**Streptococcus pneumoniae SP_0801 – Peptidase, U32 family**

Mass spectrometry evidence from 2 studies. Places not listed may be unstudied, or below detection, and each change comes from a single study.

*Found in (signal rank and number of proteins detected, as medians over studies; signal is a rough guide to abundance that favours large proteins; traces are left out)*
cultured cells [#560 of 1100 (2 studies, 480 to 630)]

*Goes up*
in vivo-mimicking metal medium (IVM-CDM) vs standard CDM — Streptococcus pneumoniae strain BHN100 cultured to exponential phase — 1.9x (n=3)
in vivo-mimicking metal medium (IVM-CDM) vs standard CDM — Streptococcus pneumoniae strain BHN418 cultured to exponential phase — 1.6x (n=3)